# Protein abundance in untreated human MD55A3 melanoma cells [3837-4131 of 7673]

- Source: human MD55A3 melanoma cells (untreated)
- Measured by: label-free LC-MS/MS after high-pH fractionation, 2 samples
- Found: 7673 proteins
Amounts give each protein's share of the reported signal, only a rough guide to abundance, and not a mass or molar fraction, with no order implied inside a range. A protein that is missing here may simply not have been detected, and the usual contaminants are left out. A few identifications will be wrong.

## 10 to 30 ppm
ACAD8; ACADSB; ACAP2; ACBD5; AGL; ALKBH3; ANKRD11; ANKRD13A; ANKRD52; ARID2; ARL2; ARL6IP6; ASCC1.
ASF1A; ASH1L; ASPM; BCAP29; BEND3; BLOC1S1; BORCS6; C1orf198; C1orf50; C5orf22; CASP7; CCDC51; CCDC59.
CCDC9; CD9; CDK5RAP3; CDK7; CENPV; CHEK1; CLNS1A; CNOT4; CNTNAP3/CNTNAP3B; CPT1A; CRELD2; CRYBG3; CWC22.
DNAJC6; DTD1; ELAVL2; EMC7; EPM2AIP1; ERI1; EYA3; FNBP4; FOSL1; FREM1; GOSR2; GPATCH1; GPATCH2.
GPN3; GPS2; GPX4; GSTZ1; GTF2H2C/GTF2H2; GTPBP10; H6PD; IAH1; IBA57; ID3; IFIT2; IFRD1; IGFBP7.
IRF3; KANSL1; KAT7; KAT8; KCTD9; KIF13A; LATS1; LCMT1; LPCAT1; MAGEA2/MAGEA6; MCM10; MID1; MPDZ.
MPHOSPH6; MPST; NDUFA9; NDUFAF4; NDUFAF7; NFATC1; NFU1; NMI; NR4A2; NTAN1; NXT1; OSBPL11; PDCD6.
PDCL; PDE4B; PHC2; PIBF1; PKD2; PM20D2; POGLUT2; POLR2F; POLR2J/POLR2J3/POLR2J2; POLR3B; POLR3F; POU2F1; PPDPF.
PPP1R10; PPP3CA; PSME4; PTCD1; RAB2A; RAB31; RAF1; RAPGEF6; RBM4B; RBMS2; REL; RERE; RETREG3.
RLIM; RMDN1; RMI2; RNASET2; RNF220; RPS27L; RPUSD2; S100A3; SAMD9; SBF1; SCYL2; SDCCAG8; SFSWAP.
SIKE1; SKI; SLC4A2; SMAD3; SMARCAD1; SPINDOC; SREK1IP1; STK32C; STXBP5; TAF10; TANC2; TATDN1; TATDN3.
TBC1D10B; TBC1D15; TCHP; TDG; TDRKH; TFIP11; THOC5; TIAM1; TMEM126A; TRIM4; TUBGCP2; UCHL3; USP8.
VPS16; WASHC3; WDR37; WDR47; ZFYVE16; ZNF592.

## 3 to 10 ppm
AAAS; ACYP1; AK5; AP1S1; ARF4; ARFGEF2; ARHGAP45; ARID5B; ATN1; ATP2C1; B2M; BCAS3; BRD1; BRD7; C7orf25; CAB39; CASC3; CASK; CDR2L; CEP192; CETN3; CHMP3; CKAP2; CNST; COPZ1; CPSF4; DDRGK1; DDX41; DUS2; E2F4.
ECE1; EI24; ELP1; EML2; ENTR1; EXOC6; FGFR1OP2; FKBP5; FSAF1; GLE1; GOLPH3L; GPALPP1; HACE1; HCCS; HDDC3; HERC1; HYCC1; IFIT3; KIF18B; KLF9; KMT2D; LAMTOR2; LAS1L; LENG1; LGMN; LIMD1; MDM2; MEGF8; MIER1; MINK1.
MIPEP; MMTAG2; MRPL57; MTCL1; MTNAP1; MTX2; NABP2; NADK; NFRKB; NMNAT1; NOC4L; NOL4L/NOL4; NOTCH1; NSL1; NUSAP1; OPA3; OSBPL1A; PAK1IP1; PAXBP1; PAXIP1; PDCD2; PDPK1/PDPK2P; PKMYT1; PLEKHO2; PMM1; POU3F2; PPP2CB; PRKRIP1; PTGR1; PTPA.
PTPN13; PTRHD1; RASA1; RBIS; RBM15B; RMDN3; RNASEH2C; RNF25; RRAS2; SAMM50; SH3BP4; SHKBP1; SMARCD3; SMG8; SNX17; SNX8; SREBF1; TACC2; TDRD3; THNSL1; TIMM29; TRAPPC10; TRIM24; TRIP13; TTI2; UBE3C; UBLCP1; UBN1; UNK; UPF3B.
USF2; UXS1; VASN; VTI1B; WASH2P/WASH3P/WASHC1; WDR24; WDR55; WFS1; XIAP; XPR1; ZC2HC1A; ZFAND6; ZNF830.